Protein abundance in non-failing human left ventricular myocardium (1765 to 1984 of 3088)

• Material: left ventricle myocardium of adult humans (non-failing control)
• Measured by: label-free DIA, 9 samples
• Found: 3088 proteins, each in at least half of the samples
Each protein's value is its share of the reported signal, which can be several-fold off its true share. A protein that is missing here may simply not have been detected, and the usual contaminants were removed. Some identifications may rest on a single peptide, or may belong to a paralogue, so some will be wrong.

• AKR1C3 – Aldo-keto reductase family 1 member C3 [P42330] | 19 ppm
• GK – Glycerol kinase [P32189] | 19 ppm
• LZIC – Protein LZIC [Q8WZA0] | 18 ppm
• RBPMS2/RBPMS – RNA-binding protein with multiple splicing 2 [Q6ZRY4] | 18 ppm
• PDK4 – [Pyruvate dehydrogenase (acetyl-transferring)] kinase isozyme 4, mitochondrial [Q16654] | 18 ppm, found in 7 of 9
• TECRL – Trans-2,3-enoyl-CoA reductase-like [Q5HYJ1] | 18 ppm
• IGHV3-15/IGHV3-72 – Immunoglobulin heavy variable 3-15 [A0A0B4J1V0] | 18 ppm, found in 7 of 9
• SARNP – SAP domain-containing ribonucleoprotein [P82979] | 18 ppm
• DCTPP1 – dCTP pyrophosphatase 1 [Q9H773] | 18 ppm
• EFHD2 – EF-hand domain-containing protein D2 [Q96C19] | 18 ppm
• F12 – Coagulation factor XII [P00748] | 18 ppm, found in 8 of 9
• PTBP1 – Polypyrimidine tract-binding protein 1 [P26599] | 18 ppm
• VPS13A – Intermembrane lipid transfer protein VPS13A [Q96RL7] | 18 ppm, found in 7 of 9
• MTDH – Protein LYRIC [Q86UE4] | 18 ppm
• RPIA – Ribose-5-phosphate isomerase [P49247] | 18 ppm
• S100A11 – Protein S100-A11 [P31949] | 18 ppm
• FOXO3 – Forkhead box protein O3 [O43524] | 18 ppm
• PACSIN2 – Protein kinase C and casein kinase substrate in neurons protein 2 [Q9UNF0] | 18 ppm
• ABCD3 – ATP-binding cassette sub-family D member 3 [P28288] | 18 ppm
• EPB41L2 – Band 4.1-like protein 2 [O43491] | 18 ppm
• STEAP3 – Metalloreductase STEAP3 [Q658P3] | 18 ppm, found in 7 of 9
• PEPD – Xaa-Pro dipeptidase [P12955] | 18 ppm
• POR – NADPH--cytochrome P450 reductase [P16435] | 18 ppm
• GMFB – Glia maturation factor beta [P60983] | 18 ppm
• RBMX/RBMXL1 – RNA-binding motif protein, X chromosome [P38159] | 18 ppm
• PFKFB2 – 6-phosphofructo-2-kinase/fructose-2,6-bisphosphatase 2 [O60825] | 18 ppm
• STAM – Signal transducing adapter molecule 1 [Q92783] | 18 ppm, found in 7 of 9
• DYNC1LI2 – Cytoplasmic dynein 1 light intermediate chain 2 [O43237] | 18 ppm, found in 8 of 9
• ETFRF1 – Electron transfer flavoprotein regulatory factor 1 [Q6IPR1] | 18 ppm
• SNX5 – Sorting nexin-5 [Q9Y5X3] | 18 ppm
• CHMP5 – Charged multivesicular body protein 5 [Q9NZZ3] | 18 ppm
• AIMP2 – Aminoacyl tRNA synthase complex-interacting multifunctional protein 2 [Q13155] | 18 ppm
• GSS – Glutathione synthetase [P48637] | 18 ppm, found in 8 of 9
• CPQ – Carboxypeptidase Q [Q9Y646] | 18 ppm
• POLR3E – DNA-directed RNA polymerase III subunit RPC5 [Q9NVU0] | 18 ppm
• CRK – Adapter molecule crk [P46108] | 18 ppm
• MRPL11 – Large ribosomal subunit protein uL11m [Q9Y3B7] | 18 ppm
• MECP2 – Methyl-CpG-binding protein 2 [P51608] | 18 ppm, found in 8 of 9
• DIABLO – Diablo IAP-binding mitochondrial protein [Q9NR28] | 18 ppm
• TPPP – Tubulin polymerization-promoting protein [O94811] | 18 ppm
• UBAC1 – Ubiquitin-associated domain-containing protein 1 [Q9BSL1] | 18 ppm
• CRYBG3 – Very large A-kinase anchor protein [Q68DQ2] | 18 ppm, found in 8 of 9
• LTBP4 – Latent-transforming growth factor beta-binding protein 4 [Q8N2S1] | 18 ppm
• NIPAL4 – Magnesium transporter NIPA4 [Q0D2K0] | 18 ppm, found in 6 of 9
• USP16 – Ubiquitin carboxyl-terminal hydrolase 16 [Q9Y5T5] | 18 ppm, found in 7 of 9
• SEPTIN10 – Septin-10 [Q9P0V9] | 18 ppm
• RPL32 – Large ribosomal subunit protein eL32 [P62910] | 18 ppm
• SPATA31C2/SPATA31C1 – Spermatogenesis-associated protein 31C2 [B4DYI2] | 18 ppm, found in 8 of 9
• VSNL1 – Visinin-like protein 1 [P62760] | 18 ppm, found in 8 of 9
• MCM5 – DNA replication licensing factor MCM5 [P33992] | 18 ppm, found in 8 of 9
• EXOG – Nuclease EXOG, mitochondrial [Q9Y2C4] | 18 ppm
• MRRF – Ribosome-recycling factor, mitochondrial [Q96E11] | 18 ppm
• NKRF – NF-kappa-B-repressing factor [O15226] | 18 ppm, found in 6 of 9
• HAX1 – HCLS1-associated protein X-1 [O00165] | 18 ppm
• IGHG3 – Immunoglobulin heavy constant gamma 3 [P01860] | 18 ppm, found in 8 of 9
• NDUFA3 – NADH dehydrogenase [ubiquinone] 1 alpha subcomplex subunit 3 [O95167] | 18 ppm
• ARHGAP17 – Rho GTPase-activating protein 17 [Q68EM7] | 17 ppm
• TM7SF2 – Delta(14)-sterol reductase TM7SF2 [O76062] | 17 ppm
• ATOX1 – Copper transport protein ATOX1 [O00244] | 17 ppm
• L3HYPDH – Trans-3-hydroxy-L-proline dehydratase [Q96EM0] | 17 ppm
• NUBP2 – Cytosolic Fe-S cluster assembly factor NUBP2 [Q9Y5Y2] | 17 ppm
• RPAP1 – RNA polymerase II-associated protein 1 [Q9BWH6] | 17 ppm, found in 7 of 9
• RBBP7 – Histone-binding protein RBBP7 [Q16576] | 17 ppm, found in 6 of 9
• VASP – Vasodilator-stimulated phosphoprotein [P50552] | 17 ppm
• DBNL – Drebrin-like protein [Q9UJU6] | 17 ppm
• TYMP – Thymidine phosphorylase [P19971] | 17 ppm
• COPB2 – Coatomer subunit beta' [P35606] | 17 ppm
• MOB4 – MOB-like protein phocein [Q9Y3A3] | 17 ppm
• CPA3 – Mast cell carboxypeptidase A [P15088] | 17 ppm
• RTN4 – Reticulon-4 [Q9NQC3] | 17 ppm
• PSMD9 – 26S proteasome non-ATPase regulatory subunit 9 [O00233] | 17 ppm, found in 7 of 9
• DNAJA4 – DnaJ homolog subfamily A member 4 [Q8WW22] | 17 ppm
• LSS – Lanosterol synthase [P48449] | 17 ppm
• MRPL13 – Large ribosomal subunit protein uL13m [Q9BYD1] | 17 ppm
• PPM1A – Protein phosphatase 1A [P35813] | 17 ppm
• RALB – Ras-related protein Ral-B [P11234] | 17 ppm, found in 5 of 9
• ESPN – Espin [B1AK53] | 17 ppm, found in 5 of 9
• CORO1C – Coronin-1C [Q9ULV4] | 17 ppm
• STAT3 – Signal transducer and activator of transcription 3 [P40763] | 17 ppm
• SUSD2 – Sushi domain-containing protein 2 [Q9UGT4] | 17 ppm
• SLK – STE20-like serine/threonine-protein kinase [Q9H2G2] | 17 ppm, found in 7 of 9
• MRPL17 – Large ribosomal subunit protein bL17m [Q9NRX2] | 17 ppm
• ACLY – ATP-citrate synthase [P53396] | 17 ppm
• EIF4G1 – Eukaryotic translation initiation factor 4 gamma 1 [Q04637] | 17 ppm
• APIP – Methylthioribulose-1-phosphate dehydratase [Q96GX9] | 17 ppm, found in 6 of 9
• TNPO2/TNPO1 – Transportin-2 [O14787] | 17 ppm
• ERGIC1 – Endoplasmic reticulum-Golgi intermediate compartment protein 1 [Q969X5] | 17 ppm
• CEP290 – Centrosomal protein of 290 kDa [O15078] | 17 ppm, found in 8 of 9
• TIPRL – TIP41-like protein [O75663] | 17 ppm
• RRAD – GTP-binding protein RAD [P55042] | 17 ppm
• UCHL5 – Ubiquitin carboxyl-terminal hydrolase isozyme L5 [Q9Y5K5] | 17 ppm
• LMNB1/LMNB2 – Lamin-B1 [P20700] | 17 ppm
• SH3GLB1 – Endophilin-B1 [Q9Y371] | 17 ppm
• PEF1 – Peflin [Q9UBV8] | 17 ppm
• GGT5 – Glutathione hydrolase 5 proenzyme [P36269] | 17 ppm
• RBP4 – Retinol-binding protein 4 [P02753] | 17 ppm
• NUP93 – Nuclear pore complex protein Nup93 [Q8N1F7] | 17 ppm
• SMYD2 – N-lysine methyltransferase SMYD2 [Q9NRG4] | 17 ppm
• ACSL3 – Fatty acid CoA ligase Acsl3 [O95573] | 17 ppm
• SRCAP – Helicase SRCAP [Q6ZRS2] | 17 ppm, found in 8 of 9
• TIMM9 – Mitochondrial import inner membrane translocase subunit Tim9 [Q9Y5J7] | 17 ppm
• RPA3 – Replication protein A 14 kDa subunit [P35244] | 17 ppm
• XPNPEP3 – Xaa-Pro aminopeptidase 3 [Q9NQH7] | 17 ppm
• TMEM126A – Transmembrane protein 126A [Q9H061] | 17 ppm
• LRRC40 – Leucine-rich repeat-containing protein 40 [Q9H9A6] | 17 ppm
• USP15 – Ubiquitin carboxyl-terminal hydrolase 15 [Q9Y4E8] | 17 ppm
• PECAM1 – Platelet endothelial cell adhesion molecule [P16284] | 16 ppm, found in 8 of 9
• ENOPH1 – Enolase-phosphatase E1 [Q9UHY7] | 16 ppm
• FKBP5 – Peptidyl-prolyl cis-trans isomerase FKBP5 [Q13451] | 16 ppm, found in 8 of 9
• SEC23IP – SEC23-interacting protein [Q9Y6Y8] | 16 ppm
• TSN – Translin [Q15631] | 16 ppm, found in 7 of 9
• MAP2K4 – Dual specificity mitogen-activated protein kinase kinase 4 [P45985] | 16 ppm
• COPS6 – COP9 signalosome complex subunit 6 [Q7L5N1] | 16 ppm
• IGKV3-20 – Immunoglobulin kappa variable 3-20 [P01619] | 16 ppm, found in 7 of 9
• NBAS – NBAS subunit of NRZ tethering complex [A2RRP1] | 16 ppm
• VAMP3 – Vesicle-associated membrane protein 3 [Q15836] | 16 ppm
• MT-ND3 – NADH-ubiquinone oxidoreductase chain 3 [P03897] | 16 ppm
• SSR4 – Translocon-associated protein subunit delta [P51571] | 16 ppm, found in 8 of 9
• EEA1 – Early endosome antigen 1 [Q15075] | 16 ppm
• TKFC – Triokinase/FMN cyclase [Q3LXA3] | 16 ppm
• ETHE1 – Persulfide dioxygenase ETHE1, mitochondrial [O95571] | 16 ppm, found in 8 of 9
• LARS1 – Leucine--tRNA ligase, cytoplasmic [Q9P2J5] | 16 ppm
• ABCC5 – ATP-binding cassette sub-family C member 5 [O15440] | 16 ppm, found in 6 of 9
• C11orf68 – UPF0696 protein C11orf68 [Q9H3H3] | 16 ppm
• EXOSC7 – Exosome complex component RRP42 [Q15024] | 16 ppm
• GCAT – 2-amino-3-ketobutyrate coenzyme A ligase, mitochondrial [O75600] | 16 ppm, found in 7 of 9
• ARVCF – Splicing regulator ARVCF [O00192] | 16 ppm
• PHKB – Phosphorylase b kinase regulatory subunit beta [Q93100] | 16 ppm
• PCBD1 – Pterin-4-alpha-carbinolamine dehydratase [P61457] | 16 ppm
• ANAPC5 – Anaphase-promoting complex subunit 5 [Q9UJX4] | 16 ppm, found in 7 of 9
• CLNS1A – Methylosome subunit pICln [P54105] | 16 ppm, found in 6 of 9
• SUGT1 – Protein SGT1 homolog [Q9Y2Z0] | 16 ppm
• CAPRIN1 – Caprin-1 [Q14444] | 16 ppm, found in 8 of 9
• BCKDK – Branched-chain alpha-ketoacid dehydrogenase kinase [O14874] | 16 ppm
• EIF3H – Eukaryotic translation initiation factor 3 subunit H [O15372] | 16 ppm, found in 8 of 9
• SEC24C – Protein transport protein Sec24C [P53992] | 16 ppm
• SUPT20HL2/SUPT20HL1 – Transcription factor SPT20 homolog-like 2 [P0C7V6] | 16 ppm, found in 6 of 9
• DDX17 – Probable ATP-dependent RNA helicase DDX17 [Q92841] | 16 ppm
• SNX1 – Sorting nexin-1 [Q13596] | 16 ppm
• TMPO – Lamina-associated polypeptide 2, isoform alpha [P42166] | 16 ppm
• MAN2C1 – Alpha-mannosidase 2C1 [Q9NTJ4] | 16 ppm
• AP2S1 – AP-2 complex subunit sigma [P53680] | 16 ppm
• RETN – Resistin [Q9HD89] | 16 ppm
• DNAJC3 – DnaJ homolog subfamily C member 3 [Q13217] | 16 ppm, found in 8 of 9
• EIF6 – Eukaryotic translation initiation factor 6 [P56537] | 16 ppm
• TMSB10 – Thymosin beta-10 [P63313] | 16 ppm
• SNRPB/SNRPN – Small nuclear ribonucleoprotein-associated proteins B and B' [P14678] | 16 ppm
• ARMC10 – Armadillo repeat-containing protein 10 [Q8N2F6] | 16 ppm
• P3H3 – Prolyl 3-hydroxylase 3 [Q8IVL6] | 16 ppm, found in 5 of 9
• MTR – Methionine synthase [Q99707] | 16 ppm, found in 6 of 9
• MAGED2 – Melanoma-associated antigen D2 [Q9UNF1] | 16 ppm
• INPP4B – Inositol polyphosphate 4-phosphatase type II [O15327] | 16 ppm
• RPA1 – Replication protein A 70 kDa DNA-binding subunit [P27694] | 16 ppm, found in 7 of 9
• CTBP1 – C-terminal-binding protein 1 [Q13363] | 15 ppm
• KYAT3 – Kynurenine--oxoglutarate transaminase 3 [Q6YP21] | 15 ppm
• FUS – RNA-binding protein FUS [P35637] | 15 ppm
• EIF3L – Eukaryotic translation initiation factor 3 subunit L [Q9Y262] | 15 ppm
• FUCA1 – Tissue alpha-L-fucosidase [P04066] | 15 ppm, found in 7 of 9
• MFAP4 – Microfibril-associated glycoprotein 4 [P55083] | 15 ppm
• RAB10 – Ras-related protein Rab-10 [P61026] | 15 ppm
• CDV3 – Protein CDV3 homolog [Q9UKY7] | 15 ppm
• GNA13 – Guanine nucleotide-binding protein subunit alpha-13 [Q14344] | 15 ppm
• TPP2 – Tripeptidyl-peptidase 2 [P29144] | 15 ppm
• MEIS2 – Homeobox protein Meis2 [O14770] | 15 ppm, found in 8 of 9
• RAPGEF5 – Rap guanine nucleotide exchange factor 5 [Q92565] | 15 ppm, found in 6 of 9
• ADCY5 – Adenylate cyclase type 5 [O95622] | 15 ppm
• DNAJB1/DNAJB4 – DnaJ homolog subfamily B member 1 [P25685] | 15 ppm
• QPRT – Nicotinate-nucleotide pyrophosphorylase [carboxylating] [Q15274] | 15 ppm, found in 7 of 9
• AGPS – Alkyldihydroxyacetonephosphate synthase, peroxisomal [O00116] | 15 ppm
• PPIH – Peptidyl-prolyl cis-trans isomerase H [O43447] | 15 ppm, found in 8 of 9
• NUDT16 – U8 snoRNA-decapping enzyme [Q96DE0] | 15 ppm
• CORO1B – Coronin-1B [Q9BR76] | 15 ppm
• PPFIBP1 – Liprin-beta-1 [Q86W92] | 15 ppm
• C2CD3 – C2 domain-containing protein 3 [Q4AC94] | 15 ppm, found in 7 of 9
• ACSF2 – Medium-chain acyl-CoA ligase ACSF2, mitochondrial [Q96CM8] | 15 ppm
• CHMP2A – Charged multivesicular body protein 2a [O43633] | 15 ppm
• GSTZ1 – Maleylacetoacetate isomerase [O43708] | 15 ppm, found in 8 of 9
• XPO1 – Exportin-1 [O14980] | 15 ppm
• NDUFAF1 – Complex I intermediate-associated protein 30, mitochondrial [Q9Y375] | 15 ppm
• DYNC1I2 – Cytoplasmic dynein 1 intermediate chain 2 [Q13409] | 15 ppm
• TAF1C – TATA box-binding protein-associated factor RNA polymerase I subunit C [Q15572] | 15 ppm, found in 5 of 9
• CRYL1 – Lambda-crystallin homolog [Q9Y2S2] | 15 ppm
• G3BP2 – Ras GTPase-activating protein-binding protein 2 [Q9UN86] | 15 ppm
• TMEM120A – Transmembrane protein 120A [Q9BXJ8] | 15 ppm
• PLS3 – Plastin-3 [P13797] | 15 ppm
• VTA1 – Vacuolar protein sorting-associated protein VTA1 homolog [Q9NP79] | 15 ppm
• PSMD4 – 26S proteasome non-ATPase regulatory subunit 4 [P55036] | 15 ppm, found in 8 of 9
• CLCC1 – Chloride channel CLIC-like protein 1 [Q96S66] | 15 ppm, found in 7 of 9
• EIF3B – Eukaryotic translation initiation factor 3 subunit B [P55884] | 15 ppm
• EIF3I – Eukaryotic translation initiation factor 3 subunit I [Q13347] | 15 ppm
• RHOT2 – Mitochondrial Rho GTPase 2 [Q8IXI1] | 15 ppm
• APPL1 – DCC-interacting protein 13-alpha [Q9UKG1] | 15 ppm
• FGF12/FGF14 – Fibroblast growth factor 12 [P61328] | 15 ppm
• WWC3 – Protein WWC3 [Q9ULE0] | 15 ppm, found in 8 of 9
• SNX12 – Sorting nexin-12 [Q9UMY4] | 15 ppm, found in 6 of 9
• PPM1F – Protein phosphatase 1F [P49593] | 15 ppm
• ME1 – NADP-dependent malic enzyme [P48163] | 15 ppm
• PSMD8 – 26S proteasome non-ATPase regulatory subunit 8 [P48556] | 15 ppm
• ZYG11B – Protein zyg-11 homolog B [Q9C0D3] | 15 ppm, found in 5 of 9
• LRP1 – Prolow-density lipoprotein receptor-related protein 1 [Q07954] | 15 ppm
• ASPSCR1 – Tether containing UBX domain for GLUT4 [Q9BZE9] | 15 ppm, found in 5 of 9
• MRPS31 – Small ribosomal subunit protein mS31 [Q92665] | 15 ppm
• PTPRM – Receptor-type tyrosine-protein phosphatase mu [P28827] | 15 ppm
• ABCB10 – ATP-binding cassette sub-family B member 10, mitochondrial [Q9NRK6] | 15 ppm
• TRMT112 – Multifunctional methyltransferase subunit TRM112-like protein [Q9UI30] | 15 ppm, found in 8 of 9
• STUB1 – E3 ubiquitin-protein ligase CHIP [Q9UNE7] | 15 ppm, found in 8 of 9
• AASDHPPT – L-aminoadipate-semialdehyde dehydrogenase-phosphopantetheinyl transferase [Q9NRN7] | 15 ppm
• PAPOLG – Poly(A) polymerase gamma [Q9BWT3] | 15 ppm
• CPTP – Ceramide-1-phosphate transfer protein [Q5TA50] | 15 ppm, found in 8 of 9
• ARPP19 – cAMP-regulated phosphoprotein 19 [P56211] | 15 ppm
• MXRA7 – Matrix remodeling associated 7 [K7EQX8] | 15 ppm
• DNAJA2 – DnaJ homolog subfamily A member 2 [O60884] | 14 ppm
• COPG1 – Coatomer subunit gamma-1 [Q9Y678] | 14 ppm
• VPS36 – Vacuolar protein-sorting-associated protein 36 [Q86VN1] | 14 ppm
• MRPS18B – Small ribosomal subunit protein mS40 [Q9Y676] | 14 ppm
• LRRFIP2 – Leucine-rich repeat flightless-interacting protein 2 [Q9Y608] | 14 ppm
• UBAP2L – Ubiquitin-associated protein 2-like [Q14157] | 14 ppm
• PTER – N-acetyltaurine hydrolase [Q96BW5] | 14 ppm
• TSG101 – Tumor susceptibility gene 101 protein [Q99816] | 14 ppm
• FAM136A – Protein FAM136A [Q96C01] | 14 ppm